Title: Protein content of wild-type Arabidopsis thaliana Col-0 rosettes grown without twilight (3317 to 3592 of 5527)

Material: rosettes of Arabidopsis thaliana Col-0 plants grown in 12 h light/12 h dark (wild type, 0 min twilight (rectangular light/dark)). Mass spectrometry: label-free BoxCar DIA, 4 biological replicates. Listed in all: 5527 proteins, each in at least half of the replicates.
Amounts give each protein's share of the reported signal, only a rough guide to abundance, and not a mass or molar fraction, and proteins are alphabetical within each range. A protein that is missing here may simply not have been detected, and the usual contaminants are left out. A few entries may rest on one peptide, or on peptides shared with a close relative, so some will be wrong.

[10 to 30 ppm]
- 3BETAHSD/D2 (3beta-hydroxysteroid-dehydrogenase/decarboxylase isoform 2)
- ABCB19 (ABC transporter B family member 19)
- ABCB2 (ABC transporter B family member 2)
- ABCF5 (ABC transporter F family member 5)
- ACBP6 (Acyl-CoA-binding domain-containing protein 6)
- ACP2 (Acyl carrier protein 2, chloroplastic)
- ADF1 (Actin-depolymerizing factor 1)
- ALPHAC-AD (AP-2 complex subunit alpha-2)
- ALY3 (THO complex subunit 4C)
- ANTR1 (Sodium-dependent phosphate transport protein 1, chloroplastic)
- APS4 (ATP sulfurylase 4, chloroplastic)
- ARAC4/ARAC5 (Rac-like GTP-binding protein ARAC4)
- ASA1 (Anthranilate synthase alpha subunit 1, chloroplastic)
- ASN3 (Asparagine synthetase [glutamine-hydrolyzing] 3)
- At1g01630 (Sec14p-like phosphatidylinositol transfer family protein)
- At1g03390 (HXXXD-type acyl-transferase family protein)
- At1g03400 (1-aminocyclopropane-1-carboxylate oxidase homolog 4)
- At1g04190 (Tetratricopeptide repeat (TPR)-like superfamily protein)
- AT1G06460.1 (alpha-crystallin domain 32.1)
- At1g13690 ((thale cress) hypothetical protein)
- At1g14910 (Putative clathrin assembly protein At1g14910)
- At1g18250 (Thaumatin-like protein)
- At1g19110 (inter-alpha-trypsin inhibitor heavy chain-like protein)
- At1g21660 (Chaperone DnaJ-domain superfamily protein)
- At1g28350 (Tyrosine--tRNA ligase 2, cytoplasmic)
- AT1G29320 (Transducin/WD40 repeat-like superfamily protein)
- At1g33610 (Leucine-rich repeat (LRR) family protein)
- At1g33680 (KH domain-containing protein)
- At1g35780 (N-lysine methyltransferase)
- At1g48570 (zinc finger (Ran-binding) family protein)
- At1g52780 (PII%2C uridylyltransferase (DUF2921))
- At1g53430 (Probable LRR receptor-like serine/threonine-protein kinase At1g53430)
- AT1G54090.1 (exocyst subunit exo70 family protein D2)
- At1g60420 (Probable nucleoredoxin 1)
- At1g60690 (Probable aldo-keto reductase 3)
- At1g61730 (Probable transcription factor At1g61730)
- At1g61900 (Uncharacterized GPI-anchored protein At1g61900)
- At1g64880 (Ribosomal protein S5 family protein)
- AT1G65540.1 (LETM1-like protein)
- At1g72170 (MICOS complex subunit%2C putative (DUF543))
- At1g77122 (At1g77122)
- At1g78010 (tRNA modification GTPase)
- AT1G78150 (N-lysine methyltransferase)
- At1g79260 (Peroxynitrite isomerase Rv2717c)
- At1g80930 (MIF4G domain-containing protein / MA3 domain-containing protein)
- AT2G07360 (SH3 domain-containing protein)
- At2g17033 (Pentatricopeptide repeat-containing protein At2g17033)
- At2g18110 (Elongation factor 1-delta 2)
- At2g18510 (RNA-binding (RRM/RBD/RNP motifs) family protein)
- At2g25310 (ER membrane protein complex subunit-like protein (DUF2012))
- At2g25950 (PITH domain protein (DUF1000))
- At2g25970 (KH domain-containing protein)
- At2g26230 (Uricase)
- AT2G32090.1 (Lactoylglutathione lyase / glyoxalase I family protein)
- At2g32450 (Uncharacterized TPR repeat-containing protein At2g32450)
- At2g37470 (Histone H2B.4)
- At2g38610 (KH domain-containing protein At2g38610)
- AT2G44210 (carboxyl-terminal peptidase (DUF239))
- AT3G01590 (Galactose mutarotase-like superfamily protein)
- At3g03590 (SWIB/MDM2 domain superfamily protein)
- At3g04480 (endoribonuclease)
- At3g04760 (Pentatricopeptide repeat-containing protein At3g04760, chloroplastic)
- At3g04780 (PITH domain-containing protein At3g04780)
- AT3G05000.1 (Transport protein particle (TRAPP) component)
- At3g05180 (GDSL esterase/lipase At3g05180)
- At3g07640 (period circadian protein)
- AT3G11560 (LETM1-like protein)
- At3g12010 (C18orf8)
- AT3G12915.1 (Ribosomal protein S5/Elongation factor G/III/V family protein)
- At3g15020 (Malate dehydrogenase 2, mitochondrial)
- AT3G15480.1 (fiber (DUF1218))
- At3g17640 (Leucine-rich repeat (LRR) family protein)
- AT3G19010 (2-oxoglutarate (2OG) and Fe(II)-dependent oxygenase superfamily protein)
- At3g27390 (Uncharacterized membrane protein At3g27390)
- At3g28040 (Probably inactive leucine-rich repeat receptor-like protein kinase At3g28040)
- AT3G28460 (methyltransferase)
- AT3G28770 (transmembrane protein%2C putative (DUF1216))
- AT3G45050 (transmembrane protein)
- At3g48380 (Probable Ufm1-specific protease)
- At3g51000 (alpha/beta-Hydrolases superfamily protein)
- At3g51050 (FG-GAP repeat-containing protein)
- At3g54130 (Ataxin-3 homolog)
- At3g62310 (Probable pre-mRNA-splicing factor ATP-dependent RNA helicase DEAH2)
- AT4G02120.1 (CTP synthase family protein)
- AT4G05400 (copper ion binding protein)
- AT4G08320 (Tetratricopeptide repeat (TPR)-like superfamily protein)
- AT4G10000 (Thioredoxin family protein)
- At4g12310 (cytochrome P450%2C family 706%2C subfamily A%2C polypeptide 5)
- At4g13360 (3-hydroxyisobutyryl-CoA hydrolase-like protein 3, mitochondrial)
- At4g14100 (Uncharacterized protein At4g14100)
- At4g20840 (Berberine bridge enzyme-like 21)
- At4g24090 (homer protein)
- At4g29700 (Alkaline-phosphatase-like family protein)
- At4g30650 (UPF0057 membrane protein At4g30650)
- At4g31490 (Coatomer subunit beta-2)
- At4g34920 (PLC-like phosphodiesterases superfamily protein)
- AT4G35360 (pantothenate kinase)
- AT4G35490.1 (mitochondrial ribosomal protein L11)
- At4g37660 (Ribosomal protein L12/ ATP-dependent Clp protease adaptor protein ClpS family protein)
- At4g38775 (Uncharacterized protein)
- AT4G39040.1 (RNA-binding CRS1 / YhbY (CRM) domain protein)
- AT4G39860 (hematological/neurological-like protein)
- At5g02050 (Mitochondrial glycoprotein family protein)
- AT5G08580.1 (Calcium-binding EF hand family protein)
- AT5G09390 (CD2-binding protein-like protein)
- At5g13850 (Nascent polypeptide-associated complex subunit alpha-like protein 3)
- AT5G15910 (NAD(P)-binding Rossmann-fold superfamily protein)
- AT5G19290.1 (alpha/beta-Hydrolases superfamily protein)
- AT5G19540 (thermosome subunit gamma)
- AT5G20130 (sulfate adenylyltransferase subunit)
- At5g20200 (nucleoporin-like protein)
- At5g20600 (ribosomal RNA processing-like protein)
- At5g24710 (Transducin/WD40 repeat-like superfamily protein)
- At5g25070 (neurofilament light protein)
- AT5G26260.1 (TRAF-like family protein)
- At5g27450 (Mevalonate kinase)
- AT5G35430.1 (Tetratricopeptide repeat (TPR)-like superfamily protein)
- At5g42720 (Glycosyl hydrolase family 17 protein)
- At5g46420 (16S rRNA processing protein RimM family)
- At5g49555 (FAD/NAD(P)-binding oxidoreductase family protein)
- At5g49945 (Uncharacterized protein At5g49945)
- AT5G54330.1 (hypothetical protein (DUF295))
- At5g57330 (Galactose mutarotase-like superfamily protein)
- At5g57460 (muniscin carboxy-terminal mu-like domain protein)
- AT5G58100 (transmembrane protein)
- At5g59540 (1-aminocyclopropane-1-carboxylate oxidase homolog 12)
- AT5G63620.1 (GroES-like zinc-binding alcohol dehydrogenase family protein)
- At5g64030 (Probable methyltransferase PMT26)
- AT5G66920.1 (SKU5 similar 17)
- At5g67630 (P-loop containing nucleoside triphosphate hydrolases superfamily protein)
- ATP6-1/ATP6-2 (ATP synthase subunit a-1)
- AXR4 (Protein AUXIN RESPONSE 4)
- BAM9 (Inactive beta-amylase 9)
- BET11 (Bet1-like SNARE 1-1)
- BETAA-AD (Beta-adaptin-like protein A)
- BIG2 (Brefeldin A-inhibited guanine nucleotide-exchange protein 2)
- BRO1 (Vacuolar-sorting protein BRO1)
- BSL1 (Serine/threonine-protein phosphatase BSL1)
- CAD5 (Cinnamyl alcohol dehydrogenase 5)
- CB5-A (Cytochrome b5 isoform A)
- CBSCBS2 (SNF1-related protein kinase regulatory subunit gamma-1-like)
- CCB3 (Protein COFACTOR ASSEMBLY OF COMPLEX C SUBUNIT B CCB3, chloroplastic)
- CDC48E (Cell division control protein 48 homolog E)
- CGLD27 (Protein CONSERVED IN THE GREEN LINEAGE AND DIATOMS 27, chloroplastic)
- CLASP (CLIP-associated protein)
- CLC-C (Chloride channel protein CLC-c)
- CML27 (Probable calcium-binding protein CML27)
- COB (Protein COBRA)
- CPN60B4 (Chaperonin 60 subunit beta 4, chloroplastic)
- CRRSP38 (Cysteine-rich repeat secretory protein 38)
- CRWN1 (Protein CROWDED NUCLEI 1)
- CSN8 (COP9 signalosome complex subunit 8)
- CTPA2 (Carboxyl-terminal-processing peptidase 2, chloroplastic)
- CYCB2-4 (Cyclin-B2-4)
- CYP71B2 (Cytochrome P450 71B2)
- CYP86A2 (Cytochrome P450 86A2)
- CYP86A8 (Cytochrome P450 86A8)
- DEGP7 (Protease Do-like 7)
- DPD1 (Exonuclease DPD1, chloroplastic/mitochondrial)
- ENODL17 (Early nodulin-like protein 17)
- ETFB (Electron transfer flavoprotein subunit beta, mitochondrial)
- EXO84B (Exocyst complex component EXO84B)
- FAMT (Farnesoic acid carboxyl-O-methyltransferase)
- FHY1 (Flavin mononucleotide hydrolase 1, chloroplatic)
- FLN2 (Fructokinase-like 2, chloroplastic)
- FPGS1 (Folylpolyglutamate synthase)
- FTSHI5 (Probable inactive ATP-dependent zinc metalloprotease FTSHI 5, chloroplastic)
- GAT1 (Thioredoxin M3, chloroplastic)
- GAUT1 (Polygalacturonate 4-alpha-galacturonosyltransferase)
- GAUT8 (Galacturonosyltransferase 8)
- GB210 (Nuclear pore complex protein GP210)
- GC6 (Golgin candidate 6)
- GCP2 (Gamma-tubulin complex component 2)
- GLY1 (Glycerol-3-phosphate dehydrogenase [NAD(+)] 2, chloroplastic)
- GRXC5 (Glutaredoxin-C5, chloroplastic)
- GSTZ1 (Glutathione S-transferase Z1)
- HIR4 (Hypersensitive-induced response protein 4)
- HMG1 (3-hydroxy-3-methylglutaryl-coenzyme A reductase 1)
- HXK2 (Hexokinase-2)
- ICDH (Peroxisomal isocitrate dehydrogenase [NADP])
- IMPA9 (Importin subunit alpha-9)
- IPS2 (Inositol-3-phosphate synthase isozyme 2)
- ITPK1 (Inositol-tetrakisphosphate 1-kinase 1)
- KCS19 (3-ketoacyl-CoA synthase 19)
- KCS8 (3-ketoacyl-CoA synthase 8)
- KIN2 (Stress-induced protein KIN2)
- KING1 (SNF1-related protein kinase regulatory subunit gamma-1)
- LACS3 (Long chain acyl-CoA synthetase 3)
- LQY1 (Protein disulfide-isomerase LQY1, chloroplastic)
- LYK3 (LysM domain receptor-like kinase 3)
- MBD10 (Methyl-CpG-binding domain-containing protein 10)
- MCTP6 (Multiple C2 domain and transmembrane region protein 6)
- MNS3 (Mannosyl-oligosaccharide 1,2-alpha-mannosidase MNS3)
- MSBP1 (Membrane steroid-binding protein 1)
- MSBP2 (Membrane steroid-binding protein 2)
- MSI3 (WD-40 repeat-containing protein MSI3)
- MSL1 (Mechanosensitive ion channel protein 1, mitochondrial)
- MSR1 (Protein MANNAN SYNTHESIS-RELATED 1)
- MUR1 (GDP-mannose 4,6 dehydratase 2)
- NCER1/NCER2/NCER3 (Neutral ceramidase 1)
- ND6 (NADH-ubiquinone oxidoreductase chain 6)
- ndhT (NAD(P)H-quinone oxidoreductase subunit T, chloroplastic)
- NHL12 (NDR1/HIN1-like protein 12)
- NPF8.1 (Protein NRT1/ PTR FAMILY 8.1)
- NRPB2 (DNA-directed RNA polymerase II subunit 2)
- NUP98A (Nuclear pore complex protein NUP98A)
- OEP21A (Outer envelope pore protein 21A, chloroplastic)
- OMR1 (Threonine dehydratase biosynthetic, chloroplastic)
- OXA1L (Mitochondrial inner membrane protein OXA1-like)
- PAT24 (Protein S-acyltransferase 24)
- PATROL1 (Protein unc-13 homolog)
- PDC2 (Pyruvate decarboxylase 2)
- PER17 (Peroxidase 17)
- PER30 (Peroxidase 30)
- PFD3 (Prefoldin subunit 3)
- PIP1-1 (Aquaporin PIP1-1)
- PIP2-3 (Aquaporin PIP2-3)
- PIRL4 (Plant intracellular Ras-group-related LRR protein 4)
- PME35 (Probable pectinesterase/pectinesterase inhibitor 35)
- PME61 (Probable pectinesterase/pectinesterase inhibitor 61)
- PNSB4 (Photosynthetic NDH subunit of subcomplex B 4, chloroplastic)
- PRS3 (Ribose-phosphate pyrophosphokinase 3, chloroplastic)
- PSA2 (Protein PHOTOSYSTEM I ASSEMBLY 2, chloroplastic)
- psbN (Protein PsbN)
- PSD3 (Phosphatidylserine decarboxylase proenzyme 3)
- PTP1 (Protein-tyrosine-phosphatase PTP1)
- PTST (Protein PTST homolog 3, chloroplastic)
- PUMY (Pseudouridine-5'-phosphate glycosidase)
- PUX5 (Plant UBX domain-containing protein 5)
- PVA11 (Vesicle-associated protein 1-1)
- PXN (Peroxisomal nicotinamide adenine dinucleotide carrier)
- PYR1 (Abscisic acid receptor PYR1)
- RABA2C (Ras-related protein RABA2c)
- RABD2B (Ras-related protein RABD2b)
- RBP47B' (Polyadenylate-binding protein RBP47B')
- REM1.4 (Remorin 1.4)
- RGTB1 (Geranylgeranyl transferase type-2 subunit beta 1)
- RHIP1 (RGS1-HXK1-interacting protein 1)
- RLP51 (Receptor-like protein 51)
- RSZ22 (Serine/arginine-rich splicing factor RSZ22)
- S-ACP-DES5 (Stearoyl-[acyl-carrier-protein] 9-desaturase 5, chloroplastic)
- SDH2-2 (Succinate dehydrogenase [ubiquinone] iron-sulfur subunit 2, mitochondrial)
- SDP6 (Glycerol-3-phosphate dehydrogenase SDP6, mitochondrial)
- SEC23D (Protein transport protein SEC23 D)
- SEC24C (Protein transport protein SEC24 C)
- SEH1 (Protein SEH1)
- SP1L3 (Protein SPIRAL1-like 3)
- SSL12 (Protein STRICTOSIDINE SYNTHASE-LIKE 12)
- SSL3 (Protein STRICTOSIDINE SYNTHASE-LIKE 3)
- STN8 (Serine/threonine-protein kinase STN8, chloroplastic)
- SUS1 (Sucrose synthase 1)
- TFCA (Tubulin-folding cofactor A)
- TOM2AH1 (Tetraspanin-20)
- TOM9-2 (Mitochondrial import receptor subunit TOM9-2)
- TRM9 (tRNA (carboxymethyluridine(34)-5-O)-methyltransferase)
- UBC35 (Ubiquitin-conjugating enzyme E2 35)
- UBP24 (Ubiquitin carboxyl-terminal hydrolase 24)
- UCRY (Cytochrome b-c1 complex subunit 10, mitochondrial)
- UGD1 (UDP-glucose 6-dehydrogenase 1)
- UGT71B7 (UDP-glycosyltransferase 71B7)
- UGT80A2 (Sterol 3-beta-glucosyltransferase UGT80A2)
- UXS1 (UDP-glucuronic acid decarboxylase 1)
- VAD1 (Protein VASCULAR ASSOCIATED DEATH 1, chloroplastic)
- VHA-G1 (V-type proton ATPase subunit G1)
- VPS32.1 (Vacuolar protein sorting-associated protein 32 homolog 1)
- VPS35A (Vacuolar protein sorting-associated protein 35A)
- VSP1 (Vegetative storage protein 1)
- VSR3 (Vacuolar-sorting receptor 3)
- WDR55 (WD repeat-containing protein 55)
- WHY2 (Single-stranded DNA-binding protein WHY2, mitochondrial)
- WPP2 (WPP domain-containing protein 2)
- XRN3 (5'-3' exoribonuclease 3)
- XTH32 (Probable xyloglucan endotransglucosylase/hydrolase protein 32)
- XXT4/XXT5/XXT3 (Xyloglucan 6-xylosyltransferase 4)
- Z-ISO (15-cis-zeta-carotene isomerase, chloroplastic)
- ZFN1 (Zinc finger CCCH domain-containing protein 33)